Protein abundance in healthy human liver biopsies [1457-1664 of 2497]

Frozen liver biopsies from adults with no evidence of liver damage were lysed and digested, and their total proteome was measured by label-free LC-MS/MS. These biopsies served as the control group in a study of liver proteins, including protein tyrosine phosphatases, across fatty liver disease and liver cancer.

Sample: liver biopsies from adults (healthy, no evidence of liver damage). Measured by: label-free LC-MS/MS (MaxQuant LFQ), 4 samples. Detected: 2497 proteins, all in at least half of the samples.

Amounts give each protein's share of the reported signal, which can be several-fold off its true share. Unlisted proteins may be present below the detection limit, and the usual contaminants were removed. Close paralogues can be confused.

• EIF3F – Eukaryotic translation initiation factor 3 subunit F [O00303]: 75 ppm, found in 3 of 4
• EIF3A – Eukaryotic translation initiation factor 3 subunit A [Q14152]: 75 ppm
• VAPA – Vesicle-associated membrane protein-associated protein A [Q9P0L0]: 75 ppm
• BUB3 – Mitotic checkpoint protein BUB3 [O43684]: 75 ppm
• VPS26B – Vacuolar protein sorting-associated protein 26B [Q4G0F5]: 75 ppm, found in 3 of 4
• SLIRP – SRA stem-loop-interacting RNA-binding protein, mitochondrial [Q9GZT3]: 75 ppm, found in 3 of 4
• SDHC – Succinate dehydrogenase cytochrome b560 subunit, mitochondrial [Q99643]: 74 ppm
• NAP1L4 – Nucleosome assembly protein 1-like 4 [Q99733]: 74 ppm
• RPL13 – Large ribosomal subunit protein eL13 [P26373]: 74 ppm, found in 3 of 4
• ARPC1B – Actin-related protein 2/3 complex subunit 1B [O15143]: 74 ppm, found in 2 of 4
• FARSB – Phenylalanine--tRNA ligase beta subunit [Q9NSD9]: 74 ppm
• LASP1 – LIM and SH3 domain protein 1 [Q14847]: 74 ppm, found in 3 of 4
• DNAJC5 – DnaJ homolog subfamily C member 5 [Q9H3Z4]: 74 ppm, found in 3 of 4
• TIMM44 – Mitochondrial import inner membrane translocase subunit TIM44 [O43615]: 73 ppm
• CNPY3 – Protein canopy homolog 3 [Q9BT09]: 73 ppm, found in 3 of 4
• UCHL5 – Ubiquitin carboxyl-terminal hydrolase isozyme L5 [Q9Y5K5]: 73 ppm
• AIP – AH receptor-interacting protein [O00170]: 73 ppm
• ITPR2 – Inositol 1,4,5-trisphosphate-gated calcium channel ITPR2 [Q14571]: 73 ppm
• PRKAR1A – cAMP-dependent protein kinase type I-alpha regulatory subunit [P10644]: 73 ppm
• EMILIN1 – EMILIN-1 [Q9Y6C2]: 73 ppm
• KIF13B – Kinesin-like protein KIF13B [Q9NQT8]: 73 ppm, found in 3 of 4
• OPA1 – Dynamin-like GTPase OPA1, mitochondrial [O60313]: 73 ppm
• SDS – L-serine dehydratase/L-threonine deaminase [P20132]: 73 ppm
• COQ7 – NADPH-dependent 3-demethoxyubiquinone 3-hydroxylase, mitochondrial [Q99807]: 72 ppm
• HM13 – Signal peptide peptidase [Q8TCT9]: 72 ppm, found in 3 of 4
• ACSL3 – Fatty acid CoA ligase Acsl3 [O95573]: 72 ppm
• CPNE3 – Copine-3 [O75131]: 72 ppm, found in 3 of 4
• SNX3 – Sorting nexin-3 [O60493]: 72 ppm, found in 3 of 4
• ADSS1 – Adenylosuccinate synthetase isozyme 1 [Q8N142]: 72 ppm
• ANKS1A – Ankyrin repeat and SAM domain-containing protein 1A [Q92625]: 72 ppm, found in 3 of 4
• ARL1 – ADP-ribosylation factor-like protein 1 [P40616]: 72 ppm, found in 3 of 4
• ADSL – Adenylosuccinate lyase [P30566]: 72 ppm
• AMT – Aminomethyltransferase, mitochondrial [P48728]: 72 ppm
• TSNAX – Translin-associated protein X [Q99598]: 71 ppm, found in 3 of 4
• SUGCT – Succinyl-CoA:glutarate CoA-transferase [Q9HAC7]: 71 ppm, found in 3 of 4
• UBE2K – Ubiquitin-conjugating enzyme E2 K [P61086]: 71 ppm
• NMRK1 – Nicotinamide riboside kinase 1 [Q9NWW6]: 71 ppm
• GNPDA1 – Glucosamine-6-phosphate deaminase 1 [P46926]: 71 ppm
• EIF3L – Eukaryotic translation initiation factor 3 subunit L [Q9Y262]: 71 ppm
• LANCL2 – LanC-like protein 2 [Q9NS86]: 71 ppm
• LMNB1 – Lamin-B1 [P20700]: 71 ppm
• LRG1 – Leucine-rich alpha-2-glycoprotein [P02750]: 71 ppm, found in 3 of 4
• STIM1 – Stromal interaction molecule 1 [Q13586]: 71 ppm
• NDUFA8 – NADH dehydrogenase [ubiquinone] 1 alpha subcomplex subunit 8 [P51970]: 71 ppm
• DNAJB9 – DnaJ homolog subfamily B member 9 [Q9UBS3]: 71 ppm, found in 2 of 4
• MGLL – Monoglyceride lipase [Q99685]: 70 ppm
• RPE – Ribulose-phosphate 3-epimerase [Q96AT9]: 70 ppm
• PACSIN3 – Protein kinase C and casein kinase substrate in neurons protein 3 [Q9UKS6]: 70 ppm
• SEL1L – Protein sel-1 homolog 1 [Q9UBV2]: 70 ppm
• RMDN2 – Regulator of microtubule dynamics protein 2 [Q96LZ7]: 70 ppm
• M6PR – Cation-dependent mannose-6-phosphate receptor [P20645]: 70 ppm, found in 3 of 4
• CNN3 – Calponin-3 [Q15417]: 70 ppm
• SYAP1 – Synapse-associated protein 1 [Q96A49]: 69 ppm
• NENF – Neudesin [Q9UMX5]: 69 ppm, found in 3 of 4
• PDLIM2 – PDZ and LIM domain protein 2 [Q96JY6]: 69 ppm
• SEC61A1 – Protein transport protein Sec61 subunit alpha isoform 1 [P61619]: 69 ppm
• LRBA – Lipopolysaccharide-responsive and beige-like anchor protein [P50851]: 69 ppm, found in 3 of 4
• PPM1G – Protein phosphatase 1G [O15355]: 69 ppm
• CSDE1 – Cold shock domain-containing protein E1 [O75534]: 69 ppm
• MAP2K2 – Dual specificity mitogen-activated protein kinase kinase 2 [P36507]: 68 ppm
• MATR3 – Matrin-3 [P43243]: 68 ppm
• PRPF19 – Pre-mRNA-processing factor 19 [Q9UMS4]: 68 ppm
• ATP6V1H – V-type proton ATPase subunit H [Q9UI12]: 68 ppm, found in 3 of 4
• STEAP4 – Metalloreductase STEAP4 [Q687X5]: 68 ppm, found in 2 of 4
• SARS2 – Serine--tRNA ligase, mitochondrial [Q9NP81]: 68 ppm
• DARS2 – Aspartate--tRNA ligase, mitochondrial [Q6PI48]: 67 ppm, found in 3 of 4
• AADAT – Kynurenine/alpha-aminoadipate aminotransferase, mitochondrial [Q8N5Z0]: 67 ppm
• UTRN – Utrophin [P46939]: 67 ppm
• GMPPB – Mannose-1-phosphate guanylyltransferase catalytic subunit beta [Q9Y5P6]: 67 ppm
• ECPAS – Proteasome adapter and scaffold protein ECM29 [Q5VYK3]: 67 ppm, found in 3 of 4
• PPIL3 – Peptidyl-prolyl cis-trans isomerase-like 3 [Q9H2H8]: 67 ppm, found in 3 of 4
• CRELD2 – Protein disulfide isomerase CRELD2 [Q6UXH1]: 67 ppm
• HNRNPH3 – Heterogeneous nuclear ribonucleoprotein H3 [P31942]: 67 ppm, found in 3 of 4
• STAB1 – Stabilin-1 [Q9NY15]: 67 ppm
• HSPH1 – Heat shock protein 105 kDa [Q92598]: 66 ppm
• DNM1L – Dynamin-1-like protein [O00429]: 66 ppm
• CUL3 – Cullin-3 [Q13618]: 66 ppm
• PHKA2 – Phosphorylase b kinase regulatory subunit alpha, liver isoform [P46019]: 66 ppm
• PITRM1 – Presequence protease, mitochondrial [Q5JRX3]: 66 ppm
• CLINT1 – Clathrin interactor 1 [Q14677]: 66 ppm
• ABCE1 – ATP-binding cassette sub-family E member 1 [P61221]: 66 ppm
• IAH1 – Isoamyl acetate-hydrolyzing esterase 1 homolog [Q2TAA2]: 66 ppm
• UROD – Uroporphyrinogen decarboxylase [P06132]: 66 ppm
• POFUT1 – GDP-fucose protein O-fucosyltransferase 1 [Q9H488]: 66 ppm
• BCAP31 – B-cell receptor-associated protein 31 [P51572]: 65 ppm, found in 3 of 4
• PCNA – Proliferating cell nuclear antigen [P12004]: 65 ppm, found in 3 of 4
• BASP1 – Brain acid soluble protein 1 [P80723]: 65 ppm
• FAM210B – Protein FAM210B, mitochondrial [Q96KR6]: 65 ppm, found in 3 of 4
• HDDC3 – Guanosine-3',5'-bis(diphosphate) 3'-pyrophosphohydrolase MESH1 [Q8N4P3]: 65 ppm
• Q9H6X9 – cDNA: FLJ21717 fis, clone COL10322: 65 ppm, found in 3 of 4
• CIAO1 – Probable cytosolic iron-sulfur protein assembly protein CIAO1 [O76071]: 65 ppm, found in 3 of 4
• DENR – Density-regulated protein [O43583]: 65 ppm, found in 3 of 4
• COX20 – Cytochrome c oxidase assembly protein COX20, mitochondrial [Q5RI15]: 65 ppm, found in 3 of 4
• NDUFA9 – NADH dehydrogenase [ubiquinone] 1 alpha subcomplex subunit 9, mitochondrial [Q16795]: 65 ppm
• HDAC6 – Protein deacetylase HDAC6 [Q9UBN7]: 64 ppm, found in 3 of 4
• VPS29 – Vacuolar protein sorting-associated protein 29 [Q9UBQ0]: 64 ppm
• COQ3 – Ubiquinone biosynthesis O-methyltransferase, mitochondrial [Q9NZJ6]: 64 ppm
• SUMO1 – Small ubiquitin-related modifier 1 [P63165]: 64 ppm, found in 3 of 4
• PPP5C – Serine/threonine-protein phosphatase [Q9BPW0]: 64 ppm
• ATP5MK – ATP synthase F(0) complex subunit k, mitochondrial [Q96IX5]: 64 ppm, found in 2 of 4
• ND5 – NADH-ubiquinone oxidoreductase chain 5 [A0A1U9IFB6]: 64 ppm, found in 3 of 4
• AGPS – Alkyldihydroxyacetonephosphate synthase, peroxisomal [O00116]: 64 ppm
• ZMPSTE24 – CAAX prenyl protease 1 homolog [O75844]: 63 ppm
• MTHFS – 5-formyltetrahydrofolate cyclo-ligase [P49914]: 63 ppm, found in 3 of 4
• ADPRS – ADP-ribosylhydrolase ARH3 [Q9NX46]: 63 ppm, found in 3 of 4
• GIMAP4 – GTPase IMAP family member 4 [Q9NUV9]: 63 ppm
• MYO18A – Unconventional myosin-XVIIIa [Q92614]: 63 ppm
• TARS1 – Threonine--tRNA ligase 1, cytoplasmic [P26639]: 63 ppm
• ROCK2 – Rho-associated protein kinase 2 [O75116]: 63 ppm
• PLEK – Pleckstrin [P08567]: 63 ppm
• GCAT – 2-amino-3-ketobutyrate coenzyme A ligase, mitochondrial [O75600]: 63 ppm
• RBMX – RNA-binding motif protein, X chromosome [P38159]: 63 ppm, found in 2 of 4
• HS1BP3 – HCLS1-binding protein 3 [Q53T59]: 63 ppm
• RABGGTA – Geranylgeranyl transferase type-2 subunit alpha [Q92696]: 62 ppm, found in 2 of 4
• RANGAP1 – Ran GTPase-activating protein 1 [P46060]: 62 ppm, found in 3 of 4
• NPEPPS – Puromycin-sensitive aminopeptidase [P55786]: 62 ppm
• PITHD1 – PITH domain-containing protein 1 [Q9GZP4]: 62 ppm
• GBA3 – Cytosolic beta-glucosidase [Q9H227]: 62 ppm
• AP2A1 – AP-2 complex subunit alpha-1 [O95782]: 62 ppm, found in 3 of 4
• PITPNA – Phosphatidylinositol transfer protein alpha isoform [Q00169]: 62 ppm
• MANF – Mesencephalic astrocyte-derived neurotrophic factor [P55145]: 62 ppm
• GSDMD – Gasdermin-D [P57764]: 62 ppm, found in 3 of 4
• USP9X – Ubiquitin carboxyl-terminal hydrolase 9X [Q93008]: 61 ppm
• SUMF2 – Inactive C-alpha-formylglycine-generating enzyme 2 [Q8NBJ7]: 61 ppm
• PLAA – Phospholipase A-2-activating protein [Q9Y263]: 61 ppm
• RETSAT – All-trans-retinol 13,14-reductase [Q6NUM9]: 61 ppm
• GCN1 – Stalled ribosome sensor GCN1 [Q92616]: 61 ppm
• APOC2 – Apolipoprotein C-II [P02655]: 61 ppm, found in 3 of 4
• CCDC47 – PAT complex subunit CCDC47 [Q96A33]: 61 ppm
• DYNC1I2 – Cytoplasmic dynein 1 intermediate chain 2 [Q13409]: 61 ppm, found in 3 of 4
• ASPSCR1 – Tether containing UBX domain for GLUT4 [Q9BZE9]: 61 ppm
• PFN2 – Profilin-2 [P35080]: 61 ppm, found in 3 of 4
• STX12 – Syntaxin-12 [Q86Y82]: 61 ppm, found in 3 of 4
• NEDD8 – Ubiquitin-like protein NEDD8 [Q15843]: 60 ppm, found in 2 of 4
• SCFD1 – Sec1 family domain-containing protein 1 [Q8WVM8]: 60 ppm
• H2AZ2/H2AZ1 – Histone H2A.V [Q71UI9]: 60 ppm, found in 2 of 4
• ICAM1 – Intercellular adhesion molecule 1 [P05362]: 60 ppm
• FGGY – FGGY carbohydrate kinase domain-containing protein [Q96C11]: 60 ppm
• ATP1B1 – Sodium/potassium-transporting ATPase subunit beta-1 [P05026]: 60 ppm
• FGL1 – Fibrinogen-like protein 1 [Q08830]: 60 ppm
• TM9SF2 – Transmembrane 9 superfamily member 2 [Q99805]: 60 ppm
• SLC25A22 – Mitochondrial glutamate carrier 1 [Q9H936]: 60 ppm
• BST2 – Bone marrow stromal antigen 2 [Q10589]: 60 ppm, found in 3 of 4
• AKR1B1 – Aldo-keto reductase family 1 member B1 [P15121]: 60 ppm, found in 2 of 4
• PFAS – Phosphoribosylformylglycinamidine synthase [O15067]: 60 ppm
• ATP6V1E1 – V-type proton ATPase subunit E 1 [P36543]: 60 ppm
• RAP1GDS1 – Rap1 GTPase-GDP dissociation stimulator 1 [P52306]: 59 ppm
• ERH – Enhancer of rudimentary homolog [P84090]: 59 ppm, found in 2 of 4
• ARSL – Arylsulfatase L [P51690]: 59 ppm
• NIF3L1 – NIF3-like protein 1 [Q9GZT8]: 59 ppm
• AP1M1 – AP-1 complex subunit mu-1 [Q9BXS5]: 59 ppm
• SF3A3 – Splicing factor 3A subunit 3 [Q12874]: 59 ppm, found in 3 of 4
• hCG_28765 [A0A024R152]: 59 ppm
• TAF15 – TATA-binding protein-associated factor 2N [Q92804]: 59 ppm, found in 3 of 4
• MYO6 – Unconventional myosin-VI [Q9UM54]: 59 ppm
• ENOSF1 – Mitochondrial enolase superfamily member 1 [Q7L5Y1]: 59 ppm
• PGAM5 – Serine/threonine-protein phosphatase PGAM5, mitochondrial [Q96HS1]: 58 ppm, found in 3 of 4
• RPS19 – Small ribosomal subunit protein eS19 [P39019]: 58 ppm, found in 2 of 4
• PALMD – Palmdelphin [Q9NP74]: 58 ppm, found in 3 of 4
• SEC24C – Protein transport protein Sec24C [P53992]: 58 ppm
• STAU1 – Double-stranded RNA-binding protein Staufen homolog 1 [O95793]: 58 ppm
• EIF3G – Eukaryotic translation initiation factor 3 subunit G [O75821]: 58 ppm, found in 3 of 4
• SDC1 – Syndecan-1 [P18827]: 58 ppm, found in 3 of 4
• DERA – Deoxyribose-phosphate aldolase [Q9Y315]: 58 ppm
• USP7 – Ubiquitin carboxyl-terminal hydrolase 7 [Q93009]: 58 ppm
• OXSR1 – Serine/threonine-protein kinase OSR1 [O95747]: 58 ppm
• DHCR24 – Delta(24)-sterol reductase [Q15392]: 58 ppm
• PPBP – Platelet basic protein [P02775]: 58 ppm
• RNASET2 – Ribonuclease T2 [O00584]: 58 ppm, found in 3 of 4
• ADD3 – Gamma-adducin [Q9UEY8]: 58 ppm, found in 3 of 4
• PYM1 – Partner of Y14 and mago [Q9BRP8]: 58 ppm, found in 3 of 4
• IRGQ – Immunity-related GTPase family Q protein [Q8WZA9]: 58 ppm, found in 3 of 4
• EIF3I – Eukaryotic translation initiation factor 3 subunit I [Q13347]: 57 ppm, found in 3 of 4
• PDCD6 – Programmed cell death protein 6 [O75340]: 57 ppm, found in 3 of 4
• SELENOO – Protein adenylyltransferase SelO, mitochondrial [Q9BVL4]: 57 ppm, found in 3 of 4
• SRP14 – Signal recognition particle 14 kDa protein [P37108]: 57 ppm
• IGHG3 – Immunoglobulin heavy constant gamma 3 [P01860]: 57 ppm, found in 2 of 4
• UBXN4 – UBX domain-containing protein 4 [Q92575]: 57 ppm, found in 3 of 4
• ABCC2 – ATP-binding cassette sub-family C member 2 [Q92887]: 57 ppm
• ERAP1 – Endoplasmic reticulum aminopeptidase 1 [Q9NZ08]: 57 ppm
• TOR1AIP2 – Torsin-1A-interacting protein 2 [Q8NFQ8]: 57 ppm
• COL1A2 – Collagen alpha-2(I) chain [P08123]: 57 ppm, found in 3 of 4
• ARFGEF2 – Brefeldin A-inhibited guanine nucleotide-exchange protein 2 [Q9Y6D5]: 57 ppm, found in 3 of 4
• PLEC – Plectin [Q15149]: 57 ppm
• AS3MT – Arsenite methyltransferase [Q9HBK9]: 57 ppm
• A8K2L4 – cDNA FLJ76079, highly similar to Homo sapiens lymphocyte-specific protein 1 (LSP1), mRNA: 57 ppm
• GCLM – Glutamate--cysteine ligase regulatory subunit [P48507]: 57 ppm, found in 3 of 4
• MRC1 – Macrophage mannose receptor 1 [P22897]: 56 ppm
• GK3/GK – Glycerol kinase 3 [Q14409]: 56 ppm
• COQ6 – Ubiquinone biosynthesis monooxygenase COQ6, mitochondrial [Q9Y2Z9]: 56 ppm
• MOCS1 – Molybdenum cofactor biosynthesis protein 1 [Q9NZB8]: 56 ppm, found in 3 of 4
• RBP4 – Retinol-binding protein 4 [P02753]: 56 ppm, found in 3 of 4
• SNX6 – Sorting nexin-6 [Q9UNH7]: 56 ppm
• ATP5MF – ATP synthase F(0) complex subunit f, mitochondrial [P56134]: 56 ppm, found in 3 of 4
• TIMM50 – Mitochondrial import inner membrane translocase subunit TIM50 [Q3ZCQ8]: 56 ppm, found in 3 of 4
• IYD – Iodotyrosine deiodinase 1 [Q6PHW0]: 56 ppm
• SF3A1 – Splicing factor 3A subunit 1 [Q15459]: 56 ppm
• OS9 – Protein OS-9 [Q13438]: 55 ppm
• SCD – Stearoyl-CoA desaturase [O00767]: 55 ppm, found in 3 of 4
• IDE – Insulin-degrading enzyme [P14735]: 55 ppm
• Q8NEJ1 – Ig-like domain-containing protein: 55 ppm, found in 3 of 4
• ATP6V1B2 – V-type proton ATPase subunit B, brain isoform [P21281]: 55 ppm
• ILK – Scaffold protein ILK [Q13418]: 55 ppm, found in 3 of 4
• SBDS – Ribosome maturation protein SBDS [Q9Y3A5]: 55 ppm, found in 3 of 4
• SF3B3 – Splicing factor 3B subunit 3 [Q15393]: 55 ppm
• ARFGAP2 – ADP-ribosylation factor GTPase-activating protein 2 [Q8N6H7]: 55 ppm, found in 3 of 4
• PYCR3 – Pyrroline-5-carboxylate reductase 3 [Q53H96]: 55 ppm, found in 3 of 4
• DYNLRB1 – Dynein light chain roadblock-type 1 [Q9NP97]: 55 ppm, found in 3 of 4